LOC100170726 Peroxisomal short-chain dehydrogenase/reductase family protein, Glycine max [B0M195]

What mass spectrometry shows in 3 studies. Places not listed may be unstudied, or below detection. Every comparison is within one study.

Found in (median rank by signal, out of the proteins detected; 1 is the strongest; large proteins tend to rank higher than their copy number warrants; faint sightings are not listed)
  leaf [rank 1100 of 7200 (1 study)]
  radicle [rank 930 of 3100 (1 study)]
  root [rank 2500 of 5500 (1 study)]